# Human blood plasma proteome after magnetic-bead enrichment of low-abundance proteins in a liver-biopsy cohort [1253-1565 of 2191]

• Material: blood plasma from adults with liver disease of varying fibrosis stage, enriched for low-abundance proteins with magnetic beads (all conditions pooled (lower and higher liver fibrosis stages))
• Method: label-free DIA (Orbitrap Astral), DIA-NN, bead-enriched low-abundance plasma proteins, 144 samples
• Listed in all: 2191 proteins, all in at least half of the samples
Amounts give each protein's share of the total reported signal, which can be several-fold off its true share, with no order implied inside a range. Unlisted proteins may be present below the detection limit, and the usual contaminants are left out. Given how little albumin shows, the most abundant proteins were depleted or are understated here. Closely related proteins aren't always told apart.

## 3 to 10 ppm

| gene | name |
| --- | --- |
| ACAP2 | Arf-GAP with coiled-coil, ANK repeat and PH domain-containing protein 2 |
| ACLY | ATP-citrate synthase |
| ADA2 | Adenosine deaminase 2 |
| ADAM10 | Disintegrin and metalloproteinase domain-containing protein 10 |
| ADAMTSL2 | ADAMTS-like protein 2 |
| ADH6 | Alcohol dehydrogenase 6 |
| AGR3 | Anterior gradient protein 3 |
| ALAD | Delta-aminolevulinic acid dehydratase |
| ALCAM | CD166 antigen |
| ALDH9A1 | 4-trimethylaminobutyraldehyde dehydrogenase |
| ANGPT1 | Angiopoietin-1 |
| ANXA3 | Annexin A3 |
| ANXA5 | Annexin A5 |
| ANXA6 | Annexin A6 |
| AP1B1 | AP-1 complex subunit beta-1 |
| AP2S1 | AP-2 complex subunit sigma |
| APBB1IP | Amyloid beta A4 precursor protein-binding family B member 1-interacting protein |
| ARF4 | ADP-ribosylation factor 4 |
| ARHGAP6 | Rho GTPase-activating protein 6 |
| ARPC5 | Actin-related protein 2/3 complex subunit 5 |
| ARRB2 | Beta-arrestin-2 |
| ASGR2 | Asialoglycoprotein receptor 2 |
| ASL | Argininosuccinate lyase |
| ATE1 | Arginyl-tRNA--protein transferase 1 |
| ATP1A1 | Sodium/potassium-transporting ATPase subunit alpha-1 |
| ATP6AP2 | Renin receptor |
| ATP6V1A | V-type proton ATPase catalytic subunit A |
| ATP6V1E1 | V-type proton ATPase subunit E 1 |
| B3GNT2 | N-acetyllactosaminide beta-1,3-N-acetylglucosaminyltransferase 2 |
| BAG1 | BAG family molecular chaperone regulator 1 |
| BASP1 | Brain acid soluble protein 1 |
| BIN1 | Myc box-dependent-interacting protein 1 |
| BPIFA1 | BPI fold-containing family A member 1 |
| BRD4 | Bromodomain-containing protein 4 |
| BRK1 | Protein BRICK1 |
| BSG | Basigin |
| BST1 | ADP-ribosyl cyclase/cyclic ADP-ribose hydrolase 2 |
| CACNA2D1 | Voltage-dependent calcium channel subunit alpha-2/delta-1 |
| CALU | Calumenin |
| CAMK4 | Calcium/calmodulin-dependent protein kinase type IV |
| CANX | Calnexin |
| CAPZA2 | F-actin-capping protein subunit alpha-2 |
| CAST | Calpastatin |
| CBR1 | Carbonyl reductase [NADPH] 1 |
| CBX5 | Chromobox protein homolog 5 |
| CCDC124 | Coiled-coil domain-containing protein 124 |
| CCL16 | C-C motif chemokine 16 |
| CD109 | CD109 antigen |
| CDHR2 | Cadherin-related family member 2 |
| CDK7 | Cyclin-dependent kinase 7 |
| CHMP3 | Charged multivesicular body protein 3 |
| CLEC11A | C-type lectin domain family 11 member A |
| CLTC | Clathrin heavy chain 1 |
| CMAS | N-acylneuraminate cytidylyltransferase |
| CMBL | Carboxymethylenebutenolidase homolog |
| COCH | Cochlin |
| COL15A1 | Collagen alpha-1(XV) chain |
| COL1A1 | Collagen alpha-1(I) chain |
| COL4A2 | Collagen alpha-2(IV) chain |
| CPNE3 | Copine-3 |
| CRIP2 | Cysteine-rich protein 2 |
| CRISPLD1 | Cysteine-rich secretory protein LCCL domain-containing 1 |
| CSN2 | Beta-casein |
| CSTB | Cystatin-B |
| CTSL | Procathepsin L |
| DAZAP1 | DAZ-associated protein 1 |
| DBNL | Drebrin-like protein |
| DDB1 | DNA damage-binding protein 1 |
| DDX1 | ATP-dependent RNA helicase DDX1 |
| DDX39B | Spliceosome RNA helicase DDX39B |
| DNAJB9 | DnaJ homolog subfamily B member 9 |
| DNM1L | Dynamin-1-like protein |
| DRAP1 | Dr1-associated corepressor |
| DSG2 | Desmoglein-2 |
| EEF1B2 | Elongation factor 1-beta |
| EIF2B5 | Translation initiation factor eIF2B subunit epsilon |
| EIF2S1 | Eukaryotic translation initiation factor 2 subunit 1 |
| EIF3C | Eukaryotic translation initiation factor 3 subunit C |
| EIF3E | Eukaryotic translation initiation factor 3 subunit E |
| EIF3F | Eukaryotic translation initiation factor 3 subunit F |
| EIF3I | Eukaryotic translation initiation factor 3 subunit I |
| EIF3M | Eukaryotic translation initiation factor 3 subunit M |
| EIF4E | Eukaryotic translation initiation factor 4E |
| EIF4G2 | Eukaryotic translation initiation factor 4 gamma 2 |
| ELMO2 | Engulfment and cell motility protein 2 |
| ENSA | Alpha-endosulfine |
| EPB42 | Protein 4.2 |
| EPS15L1 | Epidermal growth factor receptor substrate 15-like 1 |
| ERP29 | Endoplasmic reticulum resident protein 29 |
| ESYT2 | Extended synaptotagmin-2 |
| EXTL2 | Exostosin-like 2 |
| FBN1 | Fibrillin-1 |
| FBP1 | Fructose-1,6-bisphosphatase 1 |
| FEN1 | Flap endonuclease 1 |
| FGR | Tyrosine-protein kinase Fgr |
| FHOD1 | FH1/FH2 domain-containing protein 1 |
| FLOT1 | Flotillin-1 |
| FLOT2 | Flotillin-2 |
| FLT4 | Vascular endothelial growth factor receptor 3 |
| FN3KRP | Ketosamine-3-kinase |
| FNBP1 | Formin-binding protein 1 |
| FST | Follistatin |
| FUCA1 | Tissue alpha-L-fucosidase |
| FUCA2 | Plasma alpha-L-fucosidase |
| GALNT2 | Polypeptide N-acetylgalactosaminyltransferase 2 |
| GCLM | Glutamate--cysteine ligase regulatory subunit |
| GET3 | ATPase GET3 |
| GFUS | GDP-L-fucose synthase |
| GMPR | GMP reductase 1 |
| GPR37 | Prosaposin receptor GPR37 |
| GRHPR | Glyoxylate reductase/hydroxypyruvate reductase |
| GRK2 | Beta-adrenergic receptor kinase 1 |
| GSTP1 | Glutathione S-transferase P |
| GYS1 | Glycogen [starch] synthase, muscle |
| H2AC21 | Histone H2A type 2-B |
| H6PD | GDH/6PGL endoplasmic bifunctional protein |
| HARS1 | Histidine--tRNA ligase, cytoplasmic |
| HDGFL2 | Hepatoma-derived growth factor-related protein 2 |
| HGD | Homogentisate 1,2-dioxygenase |
| HMGA1 | High mobility group protein HMG-I/HMG-Y |
| HNRNPM | Heterogeneous nuclear ribonucleoprotein M |
| HNRNPUL1 | Heterogeneous nuclear ribonucleoprotein U-like protein 1 |
| HPCAL1 | Hippocalcin-like protein 1 |
| HS3ST3B1 | Heparan sulfate glucosamine 3-O-sulfotransferase 3B1 |
| HSPA9 | Stress-70 protein, mitochondrial |
| HYAL1 | Hyaluronidase-1 |
| IARS1 | Isoleucine--tRNA ligase, cytoplasmic |
| IGKV5-2 | Immunoglobulin kappa variable 5-2 |
| IMMT | MICOS complex subunit MIC60 |
| INF2 | Inverted formin-2 |
| INPP5D | Phosphatidylinositol 3,4,5-trisphosphate 5-phosphatase 1 |
| IPO5 | Importin-5 |
| IPO9 | Importin-9 |
| ISLR | Immunoglobulin superfamily containing leucine-rich repeat protein |
| ITGA2 | Integrin alpha-2 |
| ITGB2 | Integrin beta-2 |
| ITGB5 | Integrin beta-5 |
| JMJD6 | Bifunctional arginine demethylase and lysyl-hydroxylase JMJD6 |
| KLC1 | Kinesin light chain 1 |
| LAG3 | Lymphocyte activation gene 3 protein |
| LANCL1 | Glutathione S-transferase LANCL1 |
| LARS1 | Leucine--tRNA ligase, cytoplasmic |
| LIPG | Endothelial lipase |
| LSM2 | U6 snRNA-associated Sm-like protein LSm2 |
| LSM3 | U6 snRNA-associated Sm-like protein LSm3 |
| LSM8 | U6 snRNA-associated Sm-like protein LSm8 |
| LTBP3 | Latent-transforming growth factor beta-binding protein 3 |
| LUC7L2 | Putative RNA-binding protein Luc7-like 2 |
| MAN1A2 | Mannosyl-oligosaccharide 1,2-alpha-mannosidase IB |
| MAN2A1 | Alpha-mannosidase 2 |
| MAPRE2 | Microtubule-associated protein RP/EB family member 2 |
| MARCKS | Myristoylated alanine-rich C-kinase substrate |
| MARK3 | MAP/microtubule affinity-regulating kinase 3 |
| MEGF8 | Multiple epidermal growth factor-like domains protein 8 |
| MEPE | Matrix extracellular phosphoglycoprotein |
| MESD | LRP chaperone MESD |
| METRNL | Meteorin-like protein |
| MFGE8 | Lactadherin |
| MIA3 | Transport and Golgi organization protein 1 homolog |
| MOB1B/MOB1A | MOB kinase activator 1B |
| MPIG6B | Megakaryocyte and platelet inhibitory receptor G6b |
| MPST | 3-mercaptopyruvate sulfurtransferase |
| MTAP | S-methyl-5'-thioadenosine phosphorylase |
| MYO1G | Unconventional myosin-Ig |
| MYOC | Myocilin |
| NAA10 | N-alpha-acetyltransferase 10 |
| NAA25 | N-alpha-acetyltransferase 25, NatB auxiliary subunit |
| NCF4 | Neutrophil cytosol factor 4 |
| NDST3 | Bifunctional heparan sulfate N-deacetylase/N-sulfotransferase 3 |
| NDUFS7 | NADH dehydrogenase [ubiquinone] iron-sulfur protein 7, mitochondrial |
| NIF3L1 | NIF3-like protein 1 |
| NMT1 | Glycylpeptide N-tetradecanoyltransferase 1 |
| NPEPPS | Puromycin-sensitive aminopeptidase |
| NPY | Pro-neuropeptide Y |
| NSF | Vesicle-fusing ATPase |
| NUCB1 | Nucleobindin-1 |
| NUCB2 | Nucleobindin-2 |
| NUTF2 | Nuclear transport factor 2 |
| OIT3 | Oncoprotein-induced transcript 3 protein |
| OLFML1 | Olfactomedin-like protein 1 |
| OSBPL8 | Oxysterol-binding protein-related protein 8 |
| PACS1 | Phosphofurin acidic cluster sorting protein 1 |
| PAFAH1B3 | Platelet-activating factor acetylhydrolase IB subunit alpha1 |
| PAK2 | Serine/threonine-protein kinase PAK 2 |
| PCYT1A | Choline-phosphate cytidylyltransferase A |
| PDLIM1 | PDZ and LIM domain protein 1 |
| PFKM | ATP-dependent 6-phosphofructokinase, muscle type |
| PFKP | ATP-dependent 6-phosphofructokinase, platelet type |
| PGAM1 | Phosphoglycerate mutase 1 |
| PIP5K1C | Phosphatidylinositol 4-phosphate 5-kinase type-1 gamma |
| PLA2G2A | Phospholipase A2, membrane associated |
| PLCB2 | 1-phosphatidylinositol 4,5-bisphosphate phosphodiesterase beta-2 |
| PLCG2 | 1-phosphatidylinositol 4,5-bisphosphate phosphodiesterase gamma-2 |
| PLEC | Plectin |
| PLEKHO2 | Pleckstrin homology domain-containing family O member 2 |
| PPA1 | Inorganic pyrophosphatase |
| PPIC | Peptidyl-prolyl cis-trans isomerase C |
| PPIP5K2 | Inositol hexakisphosphate and diphosphoinositol-pentakisphosphate kinase 2 |
| PPP1CA | Serine/threonine-protein phosphatase PP1-alpha catalytic subunit |
| PPP1R12A | Protein phosphatase 1 regulatory subunit 12A |
| PPP1R7 | Protein phosphatase 1 regulatory subunit 7 |
| PPP2CB/PPP2CA | Serine/threonine-protein phosphatase 2A catalytic subunit beta isoform |
| PPP2R5D | Serine/threonine-protein phosphatase 2A 56 kDa regulatory subunit delta isoform |
| PRAM1 | PML-RARA-regulated adapter molecule 1 |
| PRG2 | Bone marrow proteoglycan |
| PRKCB | Protein kinase C beta type |
| PRKDC | DNA-dependent protein kinase catalytic subunit |
| PRMT5 | Protein arginine N-methyltransferase 5 |
| PRSS23 | Serine protease 23 |
| PSMA4 | Proteasome subunit alpha type-4 |
| PSMA5 | Proteasome subunit alpha type-5 |
| PSMC3 | 26S proteasome regulatory subunit 6A |
| PSMC5 | 26S proteasome regulatory subunit 8 |
| PSMD11 | 26S proteasome non-ATPase regulatory subunit 11 |
| PSMD13 | 26S proteasome non-ATPase regulatory subunit 13 |
| PSMF1 | Proteasome inhibitor PI31 subunit |
| PTGS1 | Prostaglandin G/H synthase 1 |
| PTP4A1 | Protein tyrosine phosphatase type IVA 1 |
| PTPRG | Receptor-type tyrosine-protein phosphatase gamma |
| PXDN | Peroxidasin homolog |
| PYM1 | Partner of Y14 and mago |
| QPCT | Glutaminyl-peptide cyclotransferase |
| RAB11FIP1 | Rab11 family-interacting protein 1 |
| RAB14 | Ras-related protein Rab-14 |
| RALA | Ras-related protein Ral-A |
| RAP1GAP2 | Rap1 GTPase-activating protein 2 |
| RARS1 | Arginine--tRNA ligase, cytoplasmic |
| RASGRP2 | RAS guanyl-releasing protein 2 |
| RECQL | ATP-dependent DNA helicase Q1 |
| RGS18 | Regulator of G-protein signaling 18 |
| RNH1 | Ribonuclease inhibitor |
| RO60 | RNA-binding protein RO60 |
| RP2 | Protein XRP2 |
| RPE | Ribulose-phosphate 3-epimerase |
| RPL13 | Large ribosomal subunit protein eL13 |
| RPL13A | Large ribosomal subunit protein uL13 |
| RPL23 | Large ribosomal subunit protein uL14 |
| RPL26/RPL26L1 | Large ribosomal subunit protein uL24 |
| RPL31 | Large ribosomal subunit protein eL31 |
| RPL38 | Large ribosomal subunit protein eL38 |
| RPL7 | Large ribosomal subunit protein uL30 |
| RPL8 | Large ribosomal subunit protein uL2 |
| RPL9 | Large ribosomal subunit protein uL6 |
| RPS12 | Small ribosomal subunit protein eS12 |
| RPS14 | Small ribosomal subunit protein uS11 |
| RPS15 | Small ribosomal subunit protein uS19 |
| RPS23 | Small ribosomal subunit protein uS12 |
| RPS27 | Small ribosomal subunit protein eS27 |
| RPS3 | Small ribosomal subunit protein uS3 |
| RPS6KA1 | Ribosomal protein S6 kinase alpha-1 |
| RRAGB | Ras-related GTP-binding protein B |
| RTCB | RNA-splicing ligase RtcB homolog |
| SAMD9L | Sterile alpha motif domain-containing protein 9-like |
| SARNP | SAP domain-containing ribonucleoprotein |
| SARS1 | Serine--tRNA ligase, cytoplasmic |
| SDC4 | Syndecan-4 |
| SDCBP | Syntenin-1 |
| SELP | P-selectin |
| SEMG2 | Semenogelin-2 |
| SEPTIN5 | Septin-5 |
| SF3A3 | Splicing factor 3A subunit 3 |
| SF3B2 | Splicing factor 3B subunit 2 |
| SFRP1 | Secreted frizzled-related protein 1 |
| SH3GL1 | Endophilin-A2 |
| SHH | Sonic hedgehog protein |
| SKP1 | S-phase kinase-associated protein 1 |
| SLC39A10 | Zinc transporter ZIP10 |
| SLC44A1 | Choline transporter-like protein 1 |
| SMC1A | Structural maintenance of chromosomes protein 1A |
| SNAP23 | Synaptosomal-associated protein 23 |
| SND1 | Staphylococcal nuclease domain-containing protein 1 |
| SNED1 | Sushi, nidogen and EGF-like domain-containing protein 1 |
| SNRPD1 | Small nuclear ribonucleoprotein Sm D1 |
| SNRPF | Small nuclear ribonucleoprotein F |
| SNX6 | Sorting nexin-6 |
| SOD1 | Superoxide dismutase [Cu-Zn] |
| SPON2 | Spondin-2 |
| SPTBN1 | Spectrin beta chain, non-erythrocytic 1 |
| SRRT | Serrate RNA effector molecule homolog |
| STK4 | Serine/threonine-protein kinase 4 |
| STX7 | Syntaxin-7 |
| STXBP3 | Syntaxin-binding protein 3 |
| SULT1A1 | Sulfotransferase 1A1 |
| SUMF2 | Inactive C-alpha-formylglycine-generating enzyme 2 |
| SYK | Tyrosine-protein kinase SYK |
| SYNE1 | Nesprin-1 |
| TBC1D10B | TBC1 domain family member 10B |
| TCN2 | Transcobalamin-2 |
| TES | Testin |
| TIMP2 | Metalloproteinase inhibitor 2 |
| TINAGL1 | Tubulointerstitial nephritis antigen-like |
| TNFAIP8 | Tumor necrosis factor alpha-induced protein 8 |
| TNFAIP8L2 | Tumor necrosis factor alpha-induced protein 8-like protein 2 |
| TRHDE | Thyrotropin-releasing hormone-degrading ectoenzyme |
| TSPAN9 | Tetraspanin-9 |
| TUBA8 | Tubulin alpha-8 chain |
| TWF2 | Twinfilin-2 |
| U2AF1 | Splicing factor U2AF 35 kDa subunit |
| U2AF2 | Splicing factor U2AF 65 kDa subunit |
| UBA1 | Ubiquitin-like modifier-activating enzyme 1 |
| UBE2D3/UBE2D2 | Ubiquitin-conjugating enzyme E2 D3 |
| UBR4 | E3 ubiquitin-protein ligase UBR4 |
| UFD1 | Ubiquitin recognition factor in ER-associated degradation protein 1 |
| UFL1 | E3 UFM1-protein ligase 1 |
| UGP2 | UTP--glucose-1-phosphate uridylyltransferase |
| USP5 | Ubiquitin carboxyl-terminal hydrolase 5 |
| VPS13C | Intermembrane lipid transfer protein VPS13C |
| VPS25 | Vacuolar protein-sorting-associated protein 25 |
| VPS4A | Vacuolar protein sorting-associated protein 4A |
| VRK1 | Serine/threonine-protein kinase VRK1 |
| YBX1 | Y-box-binding protein 1 |
| YWHAQ | 14-3-3 protein theta |
| ZNF74 | Zinc finger protein 74 |